Title: PE 40:1

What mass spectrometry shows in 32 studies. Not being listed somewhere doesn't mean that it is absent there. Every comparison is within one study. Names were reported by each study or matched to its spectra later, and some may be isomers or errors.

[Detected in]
- liver (Mus musculus)  6 studies
- kidney (Mus musculus)  3 studies
- skeletal muscle (Mus musculus)  3 studies
- sciatic nerve (Mus musculus)  3 studies
- blood plasma (Homo sapiens)  2 studies
- ear skin (Mus musculus)  2 studies
- blood plasma (Mus musculus)  2 studies
- eggs (Aedes albopictus)  1 study
- whole body (Haemonchus contortus)  1 study
- HEK293 cells (Homo sapiens)  1 study
- white adipose tissue (Homo sapiens)  1 study
- Huh7 cells (Homo sapiens)  1 study
- Huh-7 Lok cells (Homo sapiens)  1 study
- GSC 8-11 cells (Homo sapiens)  1 study
- skeletal muscle (Homo sapiens)  1 study
- muscle (Homo sapiens)  1 study
- BT-549 cells (Homo sapiens)  1 study
- prostate (Homo sapiens)  1 study
- 22Rv1 cells (Homo sapiens)  1 study
- hepatocytes (Homo sapiens)  1 study
- HEK293T cells (Homo sapiens)  1 study
- frontal cortex (Homo sapiens)  1 study
- C2C12 cells (Mus musculus)  1 study
- adrenal gland (Mus musculus)  1 study
- brain (Mus musculus)  1 study
- eye (Mus musculus)  1 study
- small intestine (Mus musculus)  1 study
- retina (Mus musculus)  1 study
- dorsal root ganglion (Mus musculus)  1 study
- macrophages (Mus musculus)  1 study
- epididymal adipose tissue (Mus musculus)  1 study
- cerebral cortex (Mus musculus)  1 study
- blood plasma (Rattus norvegicus)  1 study
- distal colon (Rattus norvegicus)  1 study
- colon (Rattus norvegicus)  1 study
- intestinal neoplasm (Rattus norvegicus)  1 study

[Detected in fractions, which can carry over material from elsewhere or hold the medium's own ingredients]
- corpus luteum, lipid droplets (Bos taurus)  1 study
- skeletal muscle, mitochondria (Mus musculus)  1 study

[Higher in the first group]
- Spade vs wild type at 8 weeks [ear skin of mice at 8 weeks of age]: 1.9× (n=4)

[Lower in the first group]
- diet reversal to 10% fat vs continued high-fat diet, at 24 weeks [blood plasma of male C57BL/6 mice]: 2.3× (n=8)